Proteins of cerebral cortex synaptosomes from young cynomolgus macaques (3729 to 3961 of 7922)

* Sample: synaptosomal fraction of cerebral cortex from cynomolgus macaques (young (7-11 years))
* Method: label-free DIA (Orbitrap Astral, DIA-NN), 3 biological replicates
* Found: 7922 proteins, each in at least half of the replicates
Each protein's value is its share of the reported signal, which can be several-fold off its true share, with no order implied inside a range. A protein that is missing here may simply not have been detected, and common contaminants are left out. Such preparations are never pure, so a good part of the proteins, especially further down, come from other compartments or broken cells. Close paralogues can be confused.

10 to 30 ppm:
A0A2K5TTK5 (Tox-GHH domain-containing protein); A0A2K5U284 (LIM and senescent cell antigen-like-containing domain protein); A0A2K5U9K2 (Dehydrogenase/reductase SDR family member 4); A0A2K5VPP3 (NTR domain-containing protein); A0A2K5W178 (40S ribosomal protein S7); A0A2K5W7Q5 (Charged multivesicular body protein 4a); A0A2K5WS92 (PH domain-containing protein); A0A2K5X1Z1 (tRNA 4-demethylwyosine synthase (AdoMet-dependent)); A0A7N9CGN9 (Serine/threonine-protein kinase LMTK2); A0A7N9D450 (Synaptosome associated protein 29); ABRAXAS2 (Abraxas 2, BRISC complex subunit) [A0A2K5UB88]; ADCY2 (Adenylate cyclase type 2) [A0A2K5TV06]; AFF1 (ALF transcription elongation factor 1) [A0A2K5WIC1]; AGT (Angiotensinogen) [A0A2K5UDY1].
ALPL (Alkaline phosphatase) [G7NUV3]; ALS2 (Alsin Rho guanine nucleotide exchange factor ALS2) [A0A2K5WZZ1]; AMOT (Angiomotin) [A0A2K5V135]; ANKH (ANKH inorganic pyrophosphate transport regulator) [A0A2K5WPU8]; ARFGEF3 (ARFGEF family member 3) [A0A2K5X2N2]; ARG2 (Arginase) [I7GPI4]; ARIH2 (RBR-type E3 ubiquitin transferase) [A0A2K5TT53]; ARL6 (ADP-ribosylation factor-like protein 6) [G7NZ67]; ARMC8 (Armadillo repeat-containing protein 8) [A0A2K5W3L1]; ATG12 (Ubiquitin-like protein ATG12) [A0A7N9CG20]; ATG4B (Cysteine protease) [A0A2K5WYY7]; ATG5 (Autophagy protein 5) [A0A2K5WW04]; ATP13A2 (ATPase cation transporting 13A2) [A0A2K5VCC6]; B3GAT3 (Galactosylgalactosylxylosylprotein 3-beta-glucuronosyltransferase) [A0A2K5U5C7].
BACE1 (Beta-secretase 1) [A0A2K5UWX5]; BGN (Biglycan) [G7Q1Z4]; BLTP1 (Bridge-like lipid transfer protein family member 1) [A0A2K5UR62]; BOP1 (Ribosome biogenesis protein BOP1) [A0A2K5UUZ3]; BRINP1 (BMP/retinoic acid-inducible neural-specific protein 1) [G7PRK2]; C2orf88 (Small membrane A-kinase anchor protein) [A0A7N9CPM8]; C9orf64 (Queuosine 5'-phosphate N-glycosylase/hydrolase) [A0A2K5WUN8]; CARMIL1 (Capping protein regulator and myosin 1 linker 1) [G7P4K6]; CASP2 (Caspase 2) [A0A2K5VYW8]; CBL (E3 ubiquitin-protein ligase CBL) [A0A2K5X0C9]; CBR4 (3-ketoacyl-[acyl-carrier-protein] reductase beta subunit) [G8F422]; CCDC47 (PAT complex subunit CCDC47) [P0C204]; CCM2 (CCM2 scaffold protein) [A0A2K5TWN1]; CCNY (Cyclin Y) [A0A7N9CXY4].
CDC42EP2 (CDC42 effector protein 2) [A0A2K5UJL1]; CDH12 (Cadherin 12) [G7P7A5]; CELSR1 (Cadherin EGF LAG seven-pass G-type receptor 1) [A0A2K5WEY5]; CFAP20 (Cilia- and flagella-associated protein 20) [G7Q196]; CLCC1 (Chloride channel CLIC-like protein 1) [A0A2K5X6K1]; CLDND1 (Claudin domain-containing protein 1) [Q4R4Z3]; CLUH (Clustered mitochondria protein homolog) [A0A2K5VRG3]; CLVS1 (Clavesin-1) [G7PBX0]; CNOT1 (CCR4-NOT transcription complex subunit 1) [A0A2K5VBD2]; CNOT2 (CCR4-NOT transcription complex subunit 2) [G7PI14]; CNTN6 (Contactin 6) [A0A2K5U8V1]; COMMD4 (COMM domain containing 4) [A0A2K5V5E5]; COX11 (Cytochrome c oxidase copper chaperone COX11) [A0A2K5WCI0]; COX20 (Cytochrome c oxidase assembly protein COX20, mitochondrial) [A0A2K5X2J1].
CPEB2 (Cytoplasmic polyadenylation element binding protein 2) [A0A2K5UD90]; CPT1A (Carnitine palmitoyltransferase 1A) [A0A7N9CW84]; CRACD (Capping protein inhibiting regulator of actin dynamics) [A0A2K5TVT6]; CRTC2 (CREB regulated transcription coactivator 2) [A0A2K5WS70]; CTSZ (cathepsin X) [A0A2K5U716]; CYB5R2 (NADH-cytochrome b5 reductase) [A0A2K5UX20]; DAAM2 (Dishevelled associated activator of morphogenesis 2) [G7P3E4]; DAD1 (Dolichyl-diphosphooligosaccharide--protein glycosyltransferase subunit DAD1) [G7P9T9]; DCP1A (5'-(N(7)-methylguanosine 5'-triphospho)-[mRNA] hydrolase) [G7NZU4]; DDX56 (RNA helicase) [A0A2K5TSN0]; DERPC (DERPC proline and glycine rich nuclear protein) [A0A2K5VYI0]; DES (Desmin) [A0A2K5TNF9]; DFFA (DNA fragmentation factor subunit alpha) [A0A2K5WEF4]; DHODH (Dihydroorotate dehydrogenase (quinone), mitochondrial) [A0A7N9IAA9].
DHX30 (ATP-dependent RNA helicase DHX30) [A0A2K5TQI6]; ECE2 (endothelin-converting enzyme 1) [A0A2K5VT43]; EIF3A (Eukaryotic translation initiation factor 3 subunit A) [A0A2K5V0N6]; ELMO1 (Engulfment and cell motility 1) [A0A7N9CBV5]; ELP1 (Elongator complex protein 1) [A0A7N9ICY8]; ELP3 (Elongator complex protein 3) [A0A2K5UAP6]; EMC6 (ER membrane protein complex subunit 6) [A0A2K5UKN3]; ENPP5 (Ectonucleotide pyrophosphatase/phosphodiesterase family member 5) [A0A2K5X654]; EPHB3 (Ephrin type-B receptor 3) [A0A2K5W4J4]; ERCC1 (ERCC excision repair 1, endonuclease non-catalytic subunit) [A0A2K5TVW5]; FAM169A (Family with sequence similarity 169 member A) [A0A2K5TU97]; FAM91A1 (Family with sequence similarity 91 member A1) [A0A2K5X6H4]; FEZ1 (Fasciculation and elongation protein zeta 1) [G7PPL9]; FLAD1 (FAD synthase) [G7NUJ8].
FOXRED1 (FAD-dependent oxidoreductase domain-containing protein 1) [Q4R510]; FRY (FRY microtubule binding protein) [A0A7N9DFV3]; FUNDC1 (FUN14 domain-containing protein 1) [A0A7N9CS28]; G7PYC3 (MOB kinase activator 3A); GALNT2 (Polypeptide N-acetylgalactosaminyltransferase) [A0A2K5VG91]; GBA2 (Non-lysosomal glucosylceramidase) [G7PRZ7]; GIMAP4 (GTPase, IMAP family member 4) [A0A2K5U9G2]; GLTP (Glycolipid transfer protein) [A0A7N9CZT6]; GMIP (GEM interacting protein) [A0A2K5WS83]; GPT (alanine transaminase) [A0A2K5VX98]; GRIK3 (Glutamate receptor ionotropic, kainate 3) [Q38PU2]; GSPT2 (G1 to S phase transition 2) [A0A2K5TP56]; HCLS1 (Hematopoietic cell-specific Lyn substrate 1) [A0A2K5WYT6]; HIKESHI (Protein Hikeshi) [A0A2K5V9R3].
HSPA14 (Heat shock 70 kDa protein 14) [Q4R6J2]; I7G7A9 (Catenin alpha-1); I7GMG6 (Macaca fascicularis brain cDNA clone: QflA-22047, similar to human centaurin, gamma 2 (CENTG2), mRNA, RefSeq: NM_014914.2); IFT22 (Intraflagellar transport protein 22 homolog) [Q4R4K5]; IKBKG (NF-kappa-B essential modulator) [A0A2K5V0S1]; ILVBL (2-hydroxyacyl-CoA lyase 2) [A0A2K5USF0]; KALRN (non-specific serine/threonine protein kinase) [A0A2K5VJC0]; KIF1B (Kinesin family member 1B) [A0A2K5TNB6]; KIFBP (KIF-binding protein) [A0A2K5VM69]; LARP4 (La ribonucleoprotein 4) [A0A2K5VIA6]; LARS1 (leucine--tRNA ligase) [A0A2K5WNE4]; LARS2 (leucine--tRNA ligase) [A0A2K5W8T1]; LRCH1 (Leucine rich repeats and calponin homology domain containing 1) [A0A2K5V4H3]; LRFN1 (Leucine rich repeat and fibronectin type III domain containing 1) [A0A7N9CL63].
LRP4 (LDL receptor related protein 4) [A0A2K5WC84]; LRRC8C (Leucine rich repeat containing 8 VRAC subunit C) [G7NTM7]; LRRTM4 (Leucine rich repeat transmembrane neuronal 4) [A0A2K5TWD4]; LUC7L (LUC7 like) [A0A2K5WBP6]; MACROH2A1 (Core histone macro-H2A) [A0A2K5W7P1]; MAP7 (Microtubule associated protein 7) [A0A2K5TKX0]; METAP1 (Methionine aminopeptidase) [A0A2K5VW41]; METTL26 (Methyltransferase-like 26) [A0A2K5UWK6]; MIPEP (Mitochondrial intermediate peptidase) [A0A7N9IE22]; MMAA (Metabolism of cobalamin associated A) [A0A2K5V0N3]; MON2 (Protein MON2 homolog) [A0A2K5X5N9]; MRPL14 (Large ribosomal subunit protein uL14m) [G7P402]; MRPL52 (Large ribosomal subunit protein mL52) [A0A2K5X932]; MRPS34 (Mitochondrial ribosomal protein S34) [A0A2K5WRW4].
MTMR12 (Myotubularin-related protein 12) [A0A7N9C711]; MTPAP (Mitochondrial poly(A) polymerase) [G7PEP3]; MYO1C (Myosin IC) [A0A2K5VPM4]; NAAA (N-acylethanolamine-hydrolyzing acid amidase) [A0A2K5VWB2]; NLRX1 (NLR family member X1) [A0A2K5TWK0]; NMNAT1 (Nicotinamide-nucleotide adenylyltransferase) [A0A2K5TUX4]; NOLC1 (Nucleolar and coiled-body phosphoprotein 1) [A0A2K5VNT3]; NUAK1 (non-specific serine/threonine protein kinase) [A0A2K5UAY9]; NUDT16L1 (Nudix hydrolase 16 like 1) [A0A2K5WJR3]; NUMA1 (Nuclear mitotic apparatus protein 1) [A0A2K5W3X9]; NUP214 (Nucleoporin 214) [A0A2K5TQ60]; NUP58 (Nucleoporin 58) [A0A7N9CJ22]; NUP93 (Nuclear pore complex protein Nup93) [A0A2K5W1A6]; OGFR (Opioid growth factor receptor) [A0A2K5WJI5].
OPALIN (Opalin) [A0A7N9D3J9]; OSGEP (N(6)-L-threonylcarbamoyladenine synthase) [G8F5P9]; P2RX7 (P2X purinoceptor) [G7PJ62]; PCK2 (phosphoenolpyruvate carboxykinase (GTP)) [G7P9X2]; PDZD8 (PDZ domain containing 8) [A0A2K5W5G7]; PFKFB2 (6-phosphofructo-2-kinase/fructose-2,6-bisphosphatase 2) [A0A2K5VWX1]; PI4K2A (Phosphatidylinositol 4-kinase type 2) [A0A2K5W8J0]; PIP5K1A (Phosphatidylinositol-4-phosphate 5-kinase type 1 alpha) [A0A2K5UW24]; PLEKHM2 (Pleckstrin homology and RUN domain containing M2) [A0A2K5VKR3]; PPM1L (Protein phosphatase, Mg2+/Mn2+ dependent 1L) [G7NZI0]; PRKAA1 (Acetyl-CoA carboxylase kinase) [A0A2K5TNP6]; PTRH2 (peptidyl-tRNA hydrolase) [G7PUH4]; RAB30 (RAB30, member RAS oncogene family) [A0A2K5V6A9]; RAI14 (Retinoic acid induced 14) [A0A2K5VK39].
RALY (RALY heterogeneous nuclear ribonucleoprotein) [A0A7N9C909]; RANBP2 (RAN binding protein 2) [A0A7N9IGZ1]; RANBP3 (Ran-binding protein 3) [Q4R4T9]; RAP2C (Ras-related protein Rap-2) [G8F3L7]; RASA1 (RAS p21 protein activator 1) [G7P7W9]; RASGRF2 (Ras protein specific guanine nucleotide releasing factor 2) [A0A2K5W7Z7]; RB1CC1 (RB1 inducible coiled-coil 1) [A0A2K5TW61]; RBM8A (RNA-binding protein 8A) [G7NTP9]; RBMXL2 (RNA-binding motif protein, X-linked-like-2) [Q4R813]; RCC1 (Regulator of chromosome condensation) [A0A2K5X249]; RELA (RELA proto-oncogene, NF-kB subunit) [A0A2K5V7Y3]; RETREG3 (Reticulophagy regulator family member 3) [A0A7N9D7Z4]; RFTN2 (Raftlin family member 2) [G7PL43]; RGCC (Regulator of cell cycle) [A0A2K5VD63].
RIMS2 (Regulating synaptic membrane exocytosis 2) [A0A2K5UU20]; RNF130 (Ring finger protein 130) [A0A2K5UI95]; RNF146 (E3 ubiquitin-protein ligase RNF146) [Q2PFU6]; RNPS1 (RNA-binding protein with serine-rich domain 1) [Q4R5N1]; RPA2 (Replication factor A protein 2) [A0A2K5UIM7]; RPL32 (Large ribosomal subunit protein eL32) [Q76KA3]; RPRD1A (Regulation of nuclear pre-mRNA domain-containing protein) [A0A2K5TPT9]; SCN8A (Sodium channel protein) [A0A2K5UI98]; SEC62 (Translocation protein SEC62) [G7NZF8]; SELENOT (Selenoprotein T) [A0A2K5WJT1]; SERAC1 (Protein SERAC1) [Q95JR3]; SERPINB7 (Serpin family B member 7) [A0A2K5VBF3]; SERPINH1 (Serpin H1) [A0A7N9CCH8]; SEZ6 (Seizure related 6 homolog) [A0A2K5WPJ4].
SF3B6 (Splicing factor 3b subunit 6) [A0A2K5W230]; SLAIN2 (SLAIN motif family member 2) [A0A2K5VZE0]; SLC16A2 (Solute carrier family 16 member 2) [A0A2K5TN74]; SLC25A1 (Citrate transport protein) [A0A2K5VBI0]; SLC25A20 (Mitochondrial carnitine/acylcarnitine carrier protein) [Q8HXY2]; SLC4A3 (Anion exchange protein) [A0A2K5TXV8]; SLC7A2 (Solute carrier family 7 member 2) [A0A2K5URE1]; SLC7A3 (Solute carrier family 7 member 3) [G7Q2Z2]; SLC9A7 (Sodium/hydrogen exchanger) [A0A2K5VLR7]; SLITRK1 (SLIT and NTRK like family member 1) [G7PVK2]; SLITRK2 (SLIT and NTRK like family member 2) [G7Q1V4]; SLITRK5 (SLIT and NTRK like family member 5) [A0A2K5TPB5]; SNAP47 (Synaptosomal-associated protein 47) [A0A7N9CFV7]; SNF8 (Vacuolar-sorting protein SNF8) [A0A2K5X8F3].
SNRPA1 (U2 small nuclear ribonucleoprotein A') [Q4R8Y8]; SPATA5L1 (Spermatogenesis associated 5 like 1) [A0A2K5W9U0]; SPNS1 (Protein spinster homolog 1) [A0A2K5TUR8]; SPON2 (Spondin 2) [A0A7N9CYH1]; SRSF9 (Serine and arginine rich splicing factor 9) [A0A2K5X3M6]; STT3A (Dolichyl-diphosphooligosaccharide--protein glycosyltransferase subunit STT3A) [G7PPM0]; STX2 (Syntaxin 2) [A0A2K5VP01]; SUGCT (Succinyl-CoA:glutarate-CoA transferase) [A0A2K5VFL3]; SYNDIG1 (Synapse differentiation-inducing gene protein 1) [Q4R532]; SYTL2 (Synaptotagmin like 2) [A0A2K5V6J2]; TBC1D15 (TBC1 domain family member 15) [A0A2K5TKD5]; TBC1D9B (TBC1 domain family member 9B) [A0A2K5TLS3]; TCERG1 (Transcription elongation regulator 1) [A0A2K5VRX7]; TMCC2 (Transmembrane and coiled-coil domain family 2) [G7NVD4].
TMEM132B (Transmembrane protein 132B) [A0A2K5UD88]; TMEM205 (Transmembrane protein 205) [G7PZE6]; TMEM9B (TMEM9 domain family member B) [A0A7N9CG06]; TNFRSF21 (TNF receptor superfamily member 21) [A0A2K5VIJ8]; TOMM34 (Translocase of outer mitochondrial membrane 34) [A0A2K5VY89]; TRAF6 (TNF receptor-associated factor) [A0A2K5WZD0]; TRAPPC2 (Macaca fascicularis brain cDNA clone: QflA-22217, similar to human spondyloepiphyseal dysplasia, late (SEDL), mRNA, RefSeq: NM_014563.2) [I7G790]; TRHDE (Thyrotropin releasing hormone degrading enzyme) [A0A2K5VLJ7]; TRNT1 (tRNA nucleotidyl transferase 1) [A0A7N9CF20]; TSNAX (Translin-associated protein X) [Q4R599]; UBLCP1 (Ubiquitin-like domain-containing CTD phosphatase 1) [G7P6S1]; UNC5D (Netrin receptor UNC5) [A0A2K5X479]; UVRAG (UV radiation resistance associated) [A0A2K5TV33]; VARS2 (Valine--tRNA ligase, mitochondrial) [A0A7N9CG90].
VIPAS39 (Spermatogenesis-defective protein 39 homolog) [A0A2K5UD69]; VMP1 (Vacuole membrane protein 1) [A0A7N9CNB5]; VPS13D (Vacuolar protein sorting 13 homolog D) [A0A2K5VQK0]; VPS25 (Vacuolar protein-sorting-associated protein 25) [A0A7N9CM99]; VPS26C (VPS26 endosomal protein sorting factor C) [A0A2K5VWG7]; VPS36 (Vacuolar protein-sorting-associated protein 36) [A0A2K5VZ22]; VWA5B2 (von Willebrand factor A domain containing 5B2) [A0A2K5X1B8]; WIPF1 (WAS/WASL interacting protein family member 1) [A0A2K5U250]; YME1L1 (YME1 like 1 ATPase) [A0A2K5WYU1].